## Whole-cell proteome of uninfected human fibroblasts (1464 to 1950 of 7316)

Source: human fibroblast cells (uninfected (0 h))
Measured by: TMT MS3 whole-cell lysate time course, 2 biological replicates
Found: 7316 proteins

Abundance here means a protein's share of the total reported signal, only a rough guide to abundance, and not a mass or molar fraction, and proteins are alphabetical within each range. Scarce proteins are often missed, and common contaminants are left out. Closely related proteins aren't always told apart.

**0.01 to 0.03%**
AAK1
ABCC4
ABCF3
ACAD9
ACOT9
ACOX1
ACTL6A
ADAMTS1
ADH1B
AFAP1
AGO4
AIP
ALYREF
ANK1
ANO6
ANP32B
AP1M1
APPL1
ARF1
ARFGEF2
ARFIP1
ARHGAP21
ARHGEF12
ARHGEF18
ARHGEF7
ARIH1
ARPC1A
ARPIN
ARSB
ASAP1
ASL
ASMTL
ASPSCR1
ATL1
ATM
ATP1B3
ATP5PB
ATP6V1C1
ATXN10
AXL
BAX
BAZ1A
BCAP29
BCAR1
BCL2L2
BICD2
BIN1
BLMH
BPNT2
BRD4
BRIX1
BSDC1
C1orf198
CACNA2D1
CAMSAP1
CAPG
CBR3
CBX1
CBX3
CC2D1A
CCDC93
CD248
CD99
CDH11
CDH13
CDH2
CDK1
CDK2
CDK5RAP3
CDKN2AIP
CEP170B
CFL2
CHAF1A
CHERP
CHMP2B
CKAP2L
CLINT1
CLPX
CLUH
CNDP2
CNTNAP1
COG1
COG2
COG3
COG6
COL11A1
COL16A1
COL4A2
CPOX
CPSF6
CPT1A
CRABP2
CRAT
CREBBP
CRIM1
CSNK2A1
CSTB
CTBP2
CTNNBL1
CUTA
CWC22
CZIB
DAG1
DCLK2
DCTN4
DDAH2
DDOST
DDT
DDX54
DENND2B
DERA
DGKA
DHX16
DHX30
DHX57
DHX8
DLGAP5
DNAJB1
DNAJB12
DNAJB4
DNAJC10
DNAJC3
DNAJC7
DNAJC8
DNM3
DNTTIP2
DRG1
DRG2
DTYMK
DYNLL2
ECM1
EDC3
EDF1
EEFSEC
EIF2B1
EIF2D
ELMO2
ELOA
EMC1
ENG
ENPP1
EPG5
EPHX1
EPPK1
ERAP2
ERCC3
ESF1
ETHE1
EXOC1
EXOC4
FAF1
FCHO2
FDPS
FECH
FHOD1
FKBP3
FKBP8
FLOT2
FLT1
FNDC3B
FRYL
G3BP2
GBA1
GEMIN4
GET3
GLT8D1
GLYR1
GMDS
GNAS
GOLPH3
GORASP2
GPATCH8
GRSF1
GSK3B
GSR
GULP1
H2BC20P
HDAC2
HEXA
HIP1
HLTF
HMGB3
HNRNPH3
HSBP1
HSD17B10
HSPE1
IDH3A
IDH3B
IKBKG
IMPA1
ITCH
ITGA11
ITGA4
ITPR2
ITPRID2
IVD
JAG1
JAK1
JCAD
JPT2
KANK1
KDM3B
KIDINS220
KIF13B
KIF2A
KIF2C
KIFC1
KMT2A
KPNA4
L1CAM
LARP4
LARP4B
LARP7
LGALS3
LLGL1
LMAN2
LNPEP
LNPK
LRRFIP2
LRSAM1
LUM
LYAR
LZTFL1
MAD1L1
MAP1S
MAP7D3
MAPK1
MAPK3
MAPKAPK2
MAT2A
ME2
MECP2
MFN1
MIA2
MICAL2
MIDEAS
MORC3
MRPL39
MT-CO2
MTA1
MTHFD2
MTMR6
MTPN
MTR
NAA10
NAA35
NAA50
NAP1L4
NBN
NCLN
NDUFA10
NDUFV3
NEDD1
NEDD4
NEDD8
NFATC4
NFKB2
NIFK
NIT2
NMI
NMT2
NOC3L
NOP58
NOSIP
NOTCH2
NPC1
NPLOC4
NR3C1
NT5DC1
NUFIP2
NUP107
NUP50
NXN
OAT
OS9
OXCT1
OXR1
P3H2
P3H4
PACS1
PAPOLA
PARD3
PBDC1
PBK
PBXIP1
PC
PCMT1
PCNT
PCOLCE
PDE5A
PDHB
PDXK
PEX19
PFDN2
PFDN6
PFKM
PIK3C3
PIP4K2B
PLBD2
PLCB4
PNP
POLR1A
POLR2E
POP1
PPA2
PPAT
PPFIA1
PPIF
PPIH
PPIL1
PPIL4
PPP2CB
PPP2R1B
PPP4R1
PPP4R2
PPP5C
PRDX4
PREPL
PRKAR1A
PRKG1
PRPF19
PRPF31
PRPH
PRPS2
PRRC1
PRRC2B
PSMB5
PSMB6
PSMD14
PSMD4
PSPC1
PTBP1
PTBP3
PTGR1
PTPN1
PTPN14
PUS7
PWP1
RAB18
RAB1B
RAB2B
RAC1
RACGAP1
RAD21
RAE1
RASA3
RASAL2
RB1CC1
RBBP6
RBM12
RBM15
RBM28
RBM3
RBMS2
RECK
RFC1
RFC4
RIN1
RIPK1
RMDN1
RPL11
RPL22
RPL26L1
RPL29
RPL36A
RPLP0
RPS15A
RPS7
RRAS
RRP1B
RTRAF
RUFY1
SAFB
SAMHD1
SAMM50
SAR1A
SCYL2
SDF4
SDHA
SEC13
SEC22B
SEC24A
SEC24B
SEH1L
SEL1L
SERPINB1
SET
SETD3
SGTA
SH3BGRL3
SH3GLB1
SIPA1L3
SLC25A12
SLC25A5
SLC38A10
SMG1
SMG6
SMS
SNAP29
SNRPA1
SNRPB
SNRPD2
SNX17
SNX2
SPARC
SPCS2
SRCAP
SRGAP1
SRM
STAM
STARD13
STAT6
STRN
STRN3
STUB1
SUCLA2
SUCLG1
SUGP1
SUGP2
SULF1
SUN1
SYAP1
TAOK1
TBC1D15
TBC1D2B
TBCA
TBCB
TBCD
TBCE
TGOLN2
THOC1
THOC2
TIMM44
TM9SF3
TM9SF4
TMEM214
TMF1
TNRC6B
TOMM40
TRAP1
TRIP13
TRIP6
TRMT5
TRNT1
TSG101
TSR1
TTC28
TUBB2A
TUT7
TXNIP
UBASH3B
UBE2I
UBE2Z
UBE3A
UBE4A
UBE4B
UBFD1
UBR2
UQCRC1
USP53
USP8
UTP4
VAPB
VPS26A
VPS45
WAPL
WASH2P
WASHC4
WDHD1
WDR26
WDR3
WDR43
WFS1
WNK1
XAB2
XPO7
YKT6
ZC3H11A
ZC3H13
ZC3H14
ZC3H4
ZC3H7A
ZC3H7B
ZMPSTE24
ZPR1
ZW10
ZZEF1